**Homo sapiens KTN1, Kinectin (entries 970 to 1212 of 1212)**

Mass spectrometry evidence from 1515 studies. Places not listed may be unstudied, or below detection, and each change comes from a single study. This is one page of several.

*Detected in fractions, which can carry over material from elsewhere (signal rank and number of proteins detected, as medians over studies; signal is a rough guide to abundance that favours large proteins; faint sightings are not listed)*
- RL95-2 cells, extracellular vesicles	rank 370 of 1400 (1 study)
- HT-29 cells, culture medium	rank 450 of 2200 (1 study)
- ARPE-19 cells, late endosomes	rank 480 of 2400 (1 study)
- K562 cells, mitochondria	rank 550 of 3100 (1 study)
- BEAS-2B cells, cytoplasm	rank 640 of 3800 (1 study)
- HEK293T cells, extracellular vesicles	rank 670 of 4200 (1 study)
- HCT116 cells, membranes	rank 580 of 3100 (2 studies, 530 to 640)
- MCF-7 cells, extracellular vesicles	rank 480 of 2000 (2 studies, 420 to 540)
- HEK293T cells, mitochondria	rank 560 of 2800 (2 studies, 470 to 660)
- Huh7 cells, culture medium	rank 410 of 1400 (1 study)
- iPSC-derived cardiac fibroblast matrix, decellularized extracellular matrix	rank 830 of 5700 (1 study)
- keratinocytes, culture medium	rank 450 of 1600 (1 study)
- K562 cells, mitochondria insoluble fraction	rank 580 of 2700 (1 study)
- liver, low-speed pellet	rank 670 of 3600 (1 study)
- iPSC-derived astrocytes, extracellular vesicles (Homo sapiens with JC polyomavirus)	rank 670 of 3600 (1 study)
- ARPE-19 cells, early endosomes	rank 570 of 2600 (1 study)
- K562 cells, lysosomes	rank 700 of 3700 (1 study)
- THP-1 macrophages, lipid droplets	rank 450 of 1600 (1 study)
- HEK293 cells, polysome fractions 11-20	rank 550 of 2300 (1 study)
- aorta, anion exchange late peak	rank 470 of 1700 (1 study)
- A549 cells, late endosomes (Homo sapiens with Influenza A virus)	rank 990 of 7200 (1 study)
- HCT116 cells, nucleus	rank 700 of 3500 (3 studies, 210 to 990)
- PANC-1 cells, extracellular vesicles	rank 600 of 2500 (1 study)
- BEAS-2B cells, nucleus	rank 720 of 3600 (1 study)
- SW480 cells, culture medium	rank 730 of 3700 (2 studies, 580 to 890)
- HCT116 cells, culture medium	rank 620 of 2400 (2 studies, 600 to 630)
- COLO 205 cells, culture medium	rank 600 of 2200 (1 study)
- aorta, whole extract	rank 570 of 2000 (1 study)
- Caco-2 cells, culture medium	rank 610 of 2200 (1 study)
- RKO cells, culture medium	rank 610 of 2200 (1 study)
- BLaER1 cells, chromatin	rank 910 of 4800 (1 study)
- SH-SY5Y cells, cell surface	rank 640 of 2300 (1 study)
- metastatic melanoma tissue, extracellular vesicles	rank 1000 of 6000 (1 study)
- KG-1a cells, SMA-resistant membranes	rank 690 of 2700 (1 study)
- HAP1 cells, mitochondria	rank 700 of 2700 (1 study)
- C-33 A cells, cytoplasm	rank 650 of 2300 (1 study)
- A549 cells, culture medium	rank 740 of 2900 (2 studies, 400 to 1100)
- umbilical vein endothelial cells, mitochondria	rank 750 of 2900 (1 study)
- iPSC-derived astrocytes, extracellular vesicles	rank 850 of 3600 (1 study)
- brain microvascular endothelial cells, extracellular vesicles	rank 760 of 2900 (1 study)
- HEK293 cells, exported nanoparticle-condensate complexes	rank 730 of 2500 (1 study)
- HAP1 cells, nucleus	rank 710 of 2400 (1 study)
- foreskin fibroblasts, cytoplasm	rank 1100 of 5900 (1 study)
- P493-6 cells, membranes	rank 810 of 2700 (1 study)
- kidney organoids, extracellular matrix	rank 920 of 3500 (1 study)
- NCCIT cells, membranes	rank 920 of 3400 (1 study)
- foreskin fibroblasts, nucleus	rank 1100 of 4500 (1 study)
- Jurkat cells, extracellular vesicles	rank 1200 of 4600 (1 study)
- HEK293F cells, nucleus	rank 1300 of 5100 (1 study)
- IMR-90 cells, insoluble fraction	rank 1800 of 7300 (1 study)

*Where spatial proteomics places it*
- endoplasmic reticulum	Flp-In 293 cells, MRC-5 cells, HFFF2 cells, U2OS cells, liver, HEK293 cells, SGBS adipocytes, iNeurons, CFBE41o- cells, A549 cells

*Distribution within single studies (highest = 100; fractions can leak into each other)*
- upper aerodigestive tract cancer cell lines 100, esophagus cancer cell lines 66, bone cancer cell lines 61, endometrium cancer cell lines 61, down to haematopoietic and lymphoid cancer cell lines 30
- hCMEC/D3 cells crude membranes 100, hCMEC/D3 cells plasma membrane 52, HBMEC/ciB cells crude membranes 35, HBMEC/ciB cells plasma membrane 17
- HCC38 cells 100, T47D cells 90, HCC1143 cells 82, MDA-MB-157 cells 69, down to MCF7 cells 42
- SUM185PE cells 100, HCC1937 cells 93, MDA-MB-453 cells 85, MDA-MB-231 cells 57, down to HCC2157 cells 23
- neural progenitor cells 100, cortical neurons 74, induced pluripotent stem cells 29
- foreskin fibroblasts 100, embryoid bodies 79, induced pluripotent stem cells 50
- KG-1a cells 100, SET-2 cells 75, SD-1 cells 67, Kasumi-1 cells 67, down to SKM-1 cells 35
- NALM-16 cells 100, P30-OHKUBO cells 95, LC4-1 cells 93, Kasumi-9 cells 88, down to 380 cells 46
- TT cells 100, SU.86.86 cells 66, KYSE-270 cells 45, COR-L24 cells 28
- AsPC-1 cells 100, Hs 766T cells 70, PL45 cells 43, MIA PaCa-2 cells 36
- PNT2 cells membranes 100, SK-BR-3 cells membranes 43, Caco-2 cells membranes 32
- HFE cells 100, MKN cells 60, NUGC cells 36
- SK-N-AS cells 100, CAL-33 cells 85, HEK293T cells 40, Jurkat cells 39
- U2OS cells 100, RPE1 cells 67, HEK293T cells 49, HCT116 cells 34
- SNU-182 cells 100, Huh7 cells 98, HuH-1 cells 76, SNU-387 cells 71, down to Hep3B cells 36
- NCI-H2030 cells 100, NCI-H1975 cells 72, LPS141 cells 64, MCF7 cells 58, down to K562 cells 29
- pancreatic cancer cell lines culture medium 100, lung cancer cell lines culture medium 82, colorectal cancer cell lines culture medium 50, cancer-associated fibroblasts culture medium 49
- SNU-182 cells 100, Huh7 cells 99, PH5CH-LTm cells 86, PH5CM-LTb1 cells 86, down to Hep3B cells 36
- NCI-H23 cells culture medium 100, NCI-H1437 cells culture medium 49, NCI-H1975 cells culture medium 39
- PANC-1 cells 100, PANC-1 and stellate cell co-culture 47, pancreatic stellate cells 17
- SK-OV-3 cells 100, IGROV1 cells 78, JHOC-5 cells 74, NIH:OVCAR-3 cells 71, down to ES-2 cells 33
- fractions of HEK293T cells: REEP5-positive ER membrane vesicles 100, microsomes 29, whole 11
- fractions of HEK293T cells: SEC61b-positive ER membrane vesicles 100, microsomes 52, whole 25
- fractions of MDA-MB-231 cells: small extracellular vesicles 100, blebbisomes 71, large extracellular vesicles 69, motile vesicles 47

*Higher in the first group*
- human 1BR3-hTERT immortalized fibroblasts | 6 Gy irradiation (48 h) vs untreated, in PBRM1 knockout cells | 1.3x (n=2)
- extracellular matrix purified from cultured human dermal fibroblasts with inducible shRNA, treated with sorbitol | doxycycline-induced anti-PRSS35 shRNA vs anti-PRSS35 shRNA without doxycycline (DMSO) | 1.7x (n=3)
- human neocortex-derived neuroepithelial stem cell cultures | 30 days of differentiation vs undifferentiated stem cells | 1.6x (n=3)
- human neocortex-derived neuroepithelial stem cell cultures | 60 days of differentiation vs undifferentiated stem cells | 1.7x (n=3)
- conditioned medium of human DiFi colorectal cancer cells | 3D bioreactor vs 2D plate culture, supermeres | 2.3x (n=3)
- embryoid bodies differentiated from human hi12 iPSCs vs human hi12 induced pluripotent stem cells | embryoid bodies vs iPSCs | 1.5x (n=3)
- embryoid bodies differentiated from human H9 embryonic stem cells vs human H9 embryonic stem cells | embryoid body differentiation vs undifferentiated stem cells | 1.4x (n=3)
- patient-derived GNS166 glioma stem cells cultured as adherent neural stem cell cultures | 5 µM FRB44 vs untreated | 1.6x (n=4)
- human GSC456 glioblastoma stem cells | YRDC knockdown vs control knockdown, both in high threonine medium | 1.4x (n=4)
- human H1688 small cell lung cancer cells stably expressing ZsGreen | ADAM12S overexpression vs ZsGreen control | 1.9x (n=3)
- human HAP1 cells | NAA35 knockout vs wild type | 2x (n=4)
- human HAP1 cells | NAA38 knockout vs wild type | 2.3x (n=4)
- human HCC827 lung adenocarcinoma cells | gefitinib-resistant HCC827/GR vs parental HCC827 | 1.5x (n=3)
- human Flp-In T-REx HEK293 cells inducibly expressing V5-FLAG-tagged GCase or empty vector | E326K GCase overexpression vs empty vector | 1.4x (n=2)
- human HEK293T cells | chronic heat stress 39 °C for 4 days vs 37 °C, Hsp90α knockout | 1.6x (n=3)
- human induced pluripotent stem cells undergoing hepatogenic differentiation | day 12 of HC3X differentiation vs day 0 undifferentiated | 2.1x (n=4)
- human HL-60 acute myeloid leukemia cells | venetoclax-azacitidine resistant subline vs parental | 1.9x (n=4)
- human HT-29 colorectal adenocarcinoma cells | 50 µM mitragynine (24 h) vs DMSO vehicle | 2x (n=5)
- polysomes isolated from human Huh7 cells | poliovirus (3 h) vs mock | 1.9x (n=3)
- polysomes isolated from human Huh7 cells | poliovirus (4 h) vs mock | 2.1x (n=3)
- human imBMEP-A immortalized bone marrow erythroid progenitor cells | day 7 vs day 0 of differentiation | 2.4x (n=8)
- proliferative early-passage human IMR90 lung fibroblasts | Inflachromene (5 days) vs untreated | 1.6x (n=3)
- human hiPSC-derived Ngn2-induced neurons vs human hiPSCs | Ngn2-induced neurons (18 days) vs hiPSCs | 1.6x (n=2)
- human iPSC-derived NGN2-induced glutamatergic neurons | differentiation time point 10 vs time point 1 | 2.6x (n=2)
- human iPSC-derived NGN2-induced glial-free excitatory neurons (igNeurons) differentiated from iPSCs | 9 days of differentiation vs undifferentiated iPSCs | 2.1x (n=3)
- human iPSC-derived NGN2-induced glial-free excitatory neurons (igNeurons) differentiated from iPSCs | day 40 neurons vs undifferentiated iPSCs | 2.1x (n=3)
- human induced pluripotent stem cells differentiated into keratinocytes in culture | day 17 of differentiation vs day 0 | 1.7x (n=5)
- human Ff-I01 iPSCs differentiated into hepatocyte-like cells in 2D culture | day 4 of differentiation vs day 0 iPSCs | 2.1x (n=2)
- human Ff-I01 iPSCs differentiated into hepatocyte-like cells in 2D culture | day 7 of differentiation vs day 0 iPSCs | 3.8x (n=3)
- human Ff-I01 iPSCs differentiated into hepatocyte-like cells in 2D culture | day 9 of differentiation vs day 0 iPSCs | 4.3x (n=3)
- human Ff-I01 iPSCs differentiated into hepatocyte-like cells in 2D culture | day 11 of differentiation vs day 0 iPSCs | 4.2x (n=3); this study has 3 more such comparisons
- human jejunal enteroids derived from adult stem cells | apical-out suspension culture vs Matrigel culture, both in differentiation medium for 6 days | 1.6x (n=4)
- human LNCaP prostate cancer cells vs human RWPE-1 benign prostate epithelial cells | LNCaP prostate cancer cells vs benign RWPE-1 cells, both in MEM | 1.8x (n=3)
- monocyte-derived myeloid cells from healthy human blood donors vs monocytes from healthy human blood donors | M1 macrophages vs monocytes | 1.9x (n=3)
- monocyte-derived myeloid cells from healthy human blood donors vs monocytes from healthy human blood donors | M2 macrophages vs monocytes | 2.4x (n=3)
- human MCF-7 breast cancer cells | FGF2 (24 h) vs control | 2.1x (n=3)
- human MCF-7 breast cancer cells | FGF4 (24 h) vs control | 1.7x (n=3)
- human MCF7 breast cancer cells | STARD7 shRNA knockdown vs control shRNA | 1.6x (n=3)
- human MDA-MB-231 breast cancer cells | palbociclib (7 days) vs DMSO, serum-free medium for the last 24 h | 1.4x (n=3)
- serum-free culture medium of human MDA-MB-231 breast cancer cells | palbociclib (7 days) vs DMSO | 1.6x (n=3)
- human MM.1S multiple myeloma cells | E14 (1 µM, 18 h) vs DMSO | 1.9x (n=4)
- neural progenitor cells differentiated from human induced pluripotent stem cells vs human induced pluripotent stem cells | neural progenitor cells vs pluripotent stem cells | 3.5x (n=6)
- human PaTu-8988T pancreatic cancer cells | 5 uM brequinar (24 h) vs DMSO | 1.3x (n=3)
- human PC3 prostate cancer cells vs human RWPE-1 benign prostate epithelial cells | PC3 prostate cancer cells vs benign RWPE-1 cells, both in MEM | 2.6x (n=3)
- human SH-SY5Y neuroblastoma cells | retinoic acid in 10% FBS for 6 days vs undifferentiated | 2.3x (n=3)
- human SH-SY5Y neuroblastoma cells | retinoic acid then retinoic acid plus TPA in 10% FBS for 6 days vs undifferentiated | 1.9x (n=3)
- human SH-SY5Y neuroblastoma cells | retinoic acid in 3% FBS for 6 days vs undifferentiated | 1.8x (n=3)
- human SH-SY5Y neuroblastoma cells | retinoic acid then retinoic acid plus TPA in 3% FBS for 6 days vs undifferentiated | 1.5x (n=3)
- skin biopsies of human volunteers and psoriasis patients | lesional vs normally looking skin of psoriasis patients | 1.6x (n=5)
- human pluripotent stem cells differentiating into cerebral organoids | 8 days vs 0 min of differentiation | 1.3x (n=4)
- human SUM159 breast cancer cells | MZ1-resistant vs parental | 1.7x (n=4)
- human SW620 colorectal cancer cells | oxaliplatin vs untreated, both with OGT knockdown | 2.2x (n=3)
- formalin-fixed paraffin-embedded testis biopsies from men with azoospermia | Sertoli cell only syndrome vs obstructive azoospermia with normal spermatogenesis | 2x (n=9)
- culture supernatant of human THP-1 cells | TNF plus cycloheximide (4 h) vs before treatment | 2.2x (n=4)

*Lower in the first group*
- human A549 lung carcinoma cells (lysate) | actinomycin D + nutlin-3a vs untreated | 2.1x (n=3)
- 10-week cortical organoids differentiated from human induced pluripotent stem cells vs human induced pluripotent stem cells (UCLiOO017-A-1 line) | cortical organoids (BrainPhys medium) vs undifferentiated iPSCs | 3.7x (n=3)
- normal human dermal fibroblasts cultured in vitro | conversion into adipocyte-like cells vs non-converted fibroblasts | 2.2x (n=6)
- esophageal biopsies from humans | Barrett's esophagus vs normal esophagus | 3.7x (n=5)
- culture medium of human HaCaT keratinocytes | V8 protease (24 h) vs vehicle control | 5.6x (n=5)
- mitochondria isolated from human HEK293 cells | GTPBP8 knockout vs wild type | 1.9x (n=3)
- human HEK293T cells | MG132 vs DMSO in cysteine-free medium | 2x (n=4)
- human HEK293T cells | MLN4924 vs DMSO in cysteine-free medium | 1.7x (n=4)
- lysosomes purified from human HEK293T cells | LYSET knockout vs wild type | 2.8x (n=3)
- H9 human embryonic stem cells differentiating into induced neurons by NGN2 induction | day 1 vs day 0 of neuronal differentiation | 1.7x (n=2)
- H9 human embryonic stem cells differentiating into induced neurons by NGN2 induction | day 2 vs day 0 of neuronal differentiation | 1.5x (n=2)
- H9 human embryonic stem cells differentiating into induced neurons by NGN2 induction | day 8 vs day 0 of neuronal differentiation | 2.5x (n=2)
- H9 human embryonic stem cells differentiating into induced neurons by NGN2 induction | day 10 vs day 0 of neuronal differentiation | 2.2x (n=2)
- H9 human embryonic stem cells differentiating into induced neurons by NGN2 induction | day 12 vs day 0 of neuronal differentiation | 1.5x (n=2)
- human induced pluripotent stem cells 201B7 vs human dermal fibroblasts HDF1388 in culture | iPSC 201B7 vs parental dermal fibroblasts | 2.4x (n=3)
- decellularized extracellular matrix deposited by iPSC-derived cardiac fibroblasts | pro-fibrotic conditions (no bFGF, higher seeding density) vs control (bFGF) | 2.5x (n=3)
- human iPSC-derived (KOLF2.1J) neurons differentiated for 21 days | HSV-1 (MOI 0.1, 5 days) vs mock infection | 1.8x (n=3)
- human iPSC-derived (KOLF2.1J) neurons differentiated for 21 days | HSV-1 (MOI 1, 5 days) vs mock infection | 1.8x (n=3)
- human iPSC-derived (KOLF2.1J) neurons differentiated for 21 days | HSV-1 (MOI 5, 5 days) vs mock infection | 1.8x (n=3)
- human K562 chronic myeloid leukemia cells and their imatinib-resistant derivative ImR | imatinib-resistant ImR vs parental K562, both drug-free | 1.3x (n=4)
- kidney organoids differentiated from human induced pluripotent stem cells | day 34 vs day 22 of differentiation | 1.7x (n=3)
- formalin-fixed paraffin-embedded liver tissue from patients with hepatocellular carcinoma | lymphocyte-rich hepatocellular carcinoma vs adjacent normal tissue | 2.3x (n=13)
- membrane proteins from human lung adenocarcinoma cell lines | CL1-5 cell line vs CL1-0 cell line | 3.5x (n=3)
- WHO grade I meningioma tumour tissue from patients | formalin-fixed paraffin-embedded vs fresh frozen preservation | 2.5x (n=8)
- human MRC-5 lung fibroblast cells | baicalein vs control, both stimulated with TGF-β1 | 1.5x (n=3)
- monocyte-derived myeloid cells from healthy human blood donors | CAF-induced MDSC vs immature dendritic cells | 1.9x (n=3)
- formalin-fixed paraffin-embedded pancreas tissue from people | pancreatoblastoma vs normal | 1.6x (n=9)
- human ReNcell neural stem cells differentiated into neurons | day 18 vs day 0 of neuronal induction, 3D culture | 1.7x (n=2)
- sonicate fluid from arthroplasty components removed at revision surgery from people | periprosthetic joint infection vs non-infectious arthroplasty failure | 3.3x (n=24)
- human thymus tissue | type B3 thymoma vs type A thymoma | 1.9x (n=5)
- chromatin fraction of human U2OS cells | H2O2 (60 min) vs untreated | 1.9x (n=4)

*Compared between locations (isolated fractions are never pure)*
- Homo sapiens | embryonal carcinoma cells vs foreskin fibroblasts | 1.8x lower (n=3)
- Homo sapiens A549 cells | late vs early endosomes, infected without amphotericin B | 1.7x lower (n=3)
- guanidine-HCl extracts of thoracic aortic aneurysm tissue from patients | anion exchange early peak vs protein extract | 4.9x lower (n=3)
- guanidine-HCl extracts of thoracic aortic aneurysm tissue from patients | anion exchange late peak vs early peak | 8.1x higher (n=3)
- Homo sapiens | blood outgrowth endothelial cells vs umbilical vein endothelial cells, both untreated | 1.5x higher (n=3)
- archival FFPE triple-negative breast cancer tissue, laser-microdissected cellular neighborhoods | immune-enriched vs tumor-enriched cellular neighborhood | 1.5x lower (n=4)
- Homo sapiens CD4+ T cells | membrane/organelle fraction vs cytosol, resting cells | 4.5x higher (n=3)
- cortical brain tissue of healthy adult humans | isolated cerebral vessels vs bulk cortical tissue | 2.1x higher (n=4)
- Homo sapiens cultured cells | nucleus vs cytoplasm in mock-infected cells | 5.1x higher (n=4)
- conditioned medium of human DiFi colorectal cancer cells | supermeres vs extracellular vesicle pellet, 2D culture | quantified only in Supermere 2D (n=3)
- conditioned medium of human DiFi colorectal cancer cells | supermeres vs extracellular vesicle pellet, 3D culture | 3.2x higher (n=3)
- Homo sapiens | embryonic stem cells vs foreskin fibroblasts | 1.6x lower (n=3)
- laser-capture microdissected formalin-fixed lung tissue from humans | fibroblastic foci vs IPF alveoli | 2.1x higher (n=12)
- Homo sapiens | fibroblasts vs iPSCs | 1.9x higher (n=3)
- Homo sapiens | foreskin fibroblasts vs H9 embryonic stem cells | 1.7x higher (n=3)
- Homo sapiens | foreskin fibroblasts vs HS980 embryonic stem cells | 1.5x higher (n=3)
- Homo sapiens HBMEC/ciB cells | plasma membrane vs crude membrane in HBMEC/ciB cells | 2.2x lower (n=3)
- Homo sapiens plasma membrane | HBMEC/ciB vs hCMEC/D3 plasma membrane | 3x lower (n=3)
- Homo sapiens hCMEC/D3 cells | plasma membrane vs crude membrane in hCMEC/D3 cells | 2x lower (n=3)
- Homo sapiens | HCT116 vs HCT15 cells, both with BSA vehicle | 2.2x lower (n=6)
- Homo sapiens HEK293F cells | nuclear fraction vs cytoplasmic fraction | 2.3x higher (n=4)
- human HEK293T cells expressing cleavable epitope-tagged REEP5 | microsomes vs cell lysate | 2.7x higher (n=3)
- human HEK293T cells expressing cleavable epitope-tagged SEC61b | microsomes vs cell lysate | 2x higher (n=3)
- Homo sapiens | Huh-7 Lunet hepatoma cells vs HEK293 cells | 1.9x higher (n=4)
- Homo sapiens | HUVECs vs iPSCs | 1.8x higher (n=3)
- Homo sapiens iPSC-derived cortical neurons | neurites vs somata, wild-type ZNF804A | 1.8x lower (n=5)
- Homo sapiens | KURAMOCHI vs OVSAHO cells | 1.8x higher (n=6)
- laser-microdissected formalin-fixed paraffin-embedded lung sections from people with idiopathic pulmonary fibrosis | blood vessels vs alveoli | 3.9x higher (n=3)
- Homo sapiens | MCF-7 vs HEK293 cells | 1.6x lower (n=3)
- extracellular vesicles from human MDA-MB-231 breast cancer cells | MoVes vs small EVs | 2.1x lower (n=3)
- Homo sapiens | PC3 vs 22RV1 cells, both vehicle controls in full medium | 3.7x higher (n=2)
- Homo sapiens | SCC-25 cells vs HSC-6 cells | 1.8x higher (n=3)
- Homo sapiens | tumor cell compartment vs stroma compartment, primary tumor | 7.2x higher (n=12)

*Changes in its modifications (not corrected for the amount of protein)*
- K256 ubiquitylation (GlyGly on lysine) (Q86UP2): left atrial appendage tissue of patients undergoing cardiac valve surgery | atrial fibrillation vs sinus rhythm | 6.9x higher (n=3)
- K265 ubiquitylation (GlyGly on lysine) (Q86UP2): left atrial appendage tissue of patients undergoing cardiac valve surgery | atrial fibrillation vs sinus rhythm | 4.3x higher (n=3)
- K521 acetylation (Q86UP2): human HAP1 cells | HDAC3 knockout with catalytically inactive HDAC3 vs wild type | 1.6x higher (n=3)
- K777 ubiquitylation (GlyGly on lysine) (Q86UP2): left atrial appendage tissue of patients undergoing cardiac valve surgery | atrial fibrillation vs sinus rhythm | 1.8x lower (n=3)
- S1009 phosphorylation (Q86UP2): human PANC-1 pancreatic carcinoma cells | vvDD-IL2 vaccinia virus infection vs mock | 1.7x higher (n=4)
- S109 phosphorylation (Q86UP2): human DLD-1 cells | 10% serum (10 min) vs untreated | 56x lower (n=4)
- S110 phosphorylation (Q86UP2): washed blood platelets from healthy adult volunteers | CRP-XL (10 µg/ml, 5 min) vs resting | 9x higher (n=5)
- S110 phosphorylation (Q86UP2): human PANC-1 pancreatic carcinoma cells | vvDD-IL2 vaccinia virus infection vs mock | 1.6x higher (n=4)
- S1180 phosphorylation (Q86UP2): human cardiac myocytes (HCM) in culture | 10% serum (10 min) vs untreated | 16x higher (n=4)
- S1289 phosphorylation (Q86UP2): human cardiac myocytes (HCM) in culture | 10% serum (10 min) vs untreated | 2.9x higher (n=4)
- S1289 phosphorylation (Q86UP2): human PANC-1 pancreatic carcinoma cells | vvDD-IL2 vaccinia virus infection vs mock | 2x higher (n=4)
- S1310 phosphorylation (Q86UP2): human PANC-1 pancreatic carcinoma cells | vvDD-IL2 vaccinia virus infection vs mock | 1.6x higher (n=4)
- S1313 phosphorylation (Q86UP2): human A549-ACE2 cells | SARS-CoV-2 infection (24 h) vs mock | 3.6x higher (n=3)
- S1313 phosphorylation (Q86UP2): human foreskin fibroblast HFF-1 cells | monkeypox virus infection (24 h) vs mock | 3.2x higher (n=5)
- S1313 phosphorylation (Q86UP2): human PANC-1 pancreatic carcinoma cells | vvDD-IL2 vaccinia virus infection vs mock | 2x higher (n=4)
- S1313 phosphorylation (Q86UP2): human pluripotent stem cells differentiating into cerebral organoids | 8 days vs 0 min of differentiation | 1.6x higher (n=4)
- S1327 phosphorylation (Q86UP2): human MIA PaCa-2 cells | 10% serum (10 min) vs untreated | 13x lower (n=4)
- S170 phosphorylation (Q86UP2): human PANC-1 pancreatic carcinoma cells | vvDD-IL2 vaccinia virus infection vs mock | 4.2x higher (n=4)
- S174 phosphorylation (Q86UP2): human PANC-1 pancreatic carcinoma cells | vvDD-IL2 vaccinia virus infection vs mock | 1.8x higher (n=4)
- S204 phosphorylation (Q86UP2): human PANC-1 pancreatic carcinoma cells | vvDD-IL2 vaccinia virus infection vs mock | 2.9x higher (n=4)
- S206 phosphorylation (Q86UP2): human PANC-1 pancreatic carcinoma cells | vvDD-IL2 vaccinia virus infection vs mock | 1.7x higher (n=4)
- S206 phosphorylation (Q86UP2): human retinal pigment epithelial cells | okadaic acid vs untreated | 2.1x higher (n=3)
- S243 phosphorylation (Q86UP2): human cardiac myocytes (HCM) in culture | 10% serum (10 min) vs untreated | 2x higher (n=4)
- S312 phosphorylation (Q86UP2): human PANC-1 pancreatic carcinoma cells | vvDD-IL2 vaccinia virus infection vs mock | 1.5x higher (n=4)
- S556 phosphorylation (Q86UP2): human RPE1 epithelial cells | DYRK1B-SFB overexpression (doxycycline, 36 h) vs DYRK1B control line | 2x lower (n=2)
- S590 phosphorylation (Q86UP2): human PANC-1 pancreatic carcinoma cells | vvDD-IL2 vaccinia virus infection vs mock | 1.5x higher (n=4)
- S75 phosphorylation (Q86UP2): human 59M ovarian cancer cells | CT45 siRNA vs control siRNA, carboplatin | 2x lower (n=4)
- S75 phosphorylation (Q86UP2): human cardiac myocytes (HCM) in culture | 10% serum (10 min) vs untreated | 1.6x higher (n=4)
- S75 phosphorylation (Q86UP2): human retinal pigment epithelial cells | okadaic acid vs untreated | 1.5x lower (n=3)
- S75 phosphorylation (Q86UP2): differentiated human SGBS adipocytes at day 12 | 2 µM rosiglitazone vs solvent control | 1.7x lower (n=4)
- S75 phosphorylation (Q86UP2): human pluripotent stem cells differentiating into cerebral organoids | 4 days vs 0 min of differentiation | 1.4x higher (n=4)
- S75 phosphorylation (Q86UP2): human pluripotent stem cells differentiating into cerebral organoids | 8 days vs 0 min of differentiation | 1.3x higher (n=4)
- S77 phosphorylation (Q86UP2): human 59M ovarian cancer cells | carboplatin vs untreated, control siRNA | 16x higher (n=4)
- S77 phosphorylation (Q86UP2): human OVCAR5 ovarian cancer cells | cisplatin for 24 h vs untreated, V5 control cells | 2x higher (n=4)
- S77 phosphorylation (Q86UP2): human RPE-1 retinal pigment epithelial cells | DYRK1A(WT)-SFB overexpression vs parental | 1.5x higher (n=4)
- S77 phosphorylation (Q86UP2): differentiated human SGBS adipocytes at day 12 | 2 µM rosiglitazone vs solvent control | 2x lower (n=4)
- S77 phosphorylation (Q86UP2): differentiated human SGBS adipocytes at day 12 vs human SGBS preadipocytes | differentiated adipocytes (solvent) vs preadipocytes | 2.5x higher (n=4)
- S77 phosphorylation (Q86UP2): human U251 glioblastoma cells carrying doxycycline-inducible shRNA | DYRK1A knockdown (doxycycline 72 h) vs same cells without doxycycline | 11x lower (n=4)
- S79 phosphorylation (Q86UP2): human 5637 bladder cancer cells | hypoxia and glucose deprivation vs normoxia and glucose-replete | 2.3x lower (n=3)
- S79 phosphorylation (Q86UP2): human OVCAR5 ovarian cancer cells | cisplatin for 24 h vs untreated, V5 control cells | 2.7x higher (n=4)
- S79 phosphorylation (Q86UP2): human OVCAR5 ovarian cancer cells | cisplatin for 24 h vs untreated, V5-CT45 cells | 4.2x higher (n=4)
- S906 phosphorylation (Q86UP2): human PANC-1 pancreatic carcinoma cells | vvDD-IL2 vaccinia virus infection vs mock | 2x higher (n=4)
- S924 phosphorylation (Q86UP2): human PANC-1 pancreatic carcinoma cells | vvDD-IL2 vaccinia virus infection vs mock | 6.5x higher (n=4)
- T153 phosphorylation (Q86UP2): human DLD-1 cells | 10% serum (10 min) vs untreated | 3x lower (n=4)
- T153 phosphorylation (Q86UP2): human HaCaT cells | 10% serum (10 min) vs untreated | 1.6x lower (n=4)
- T153 phosphorylation (Q86UP2): human retinal pigment epithelial cells | USP7 inhibitor (4 h) vs untreated | 1.4x lower (n=2)
- T153 phosphorylation (Q86UP2): human retinal pigment epithelial cells | okadaic acid vs untreated | 1.4x lower (n=3)
- T153 phosphorylation (Q86UP2): human pluripotent stem cells differentiating into cerebral organoids | 4 days vs 0 min of differentiation | 1.3x higher (n=4)
- T153 phosphorylation (Q86UP2): human pluripotent stem cells differentiating into cerebral organoids | 8 days vs 0 min of differentiation | 1.6x higher (n=4)
- T183 phosphorylation (Q86UP2): human cardiac myocytes (HCM) in culture | 10% serum (10 min) vs untreated | 23x higher (n=4)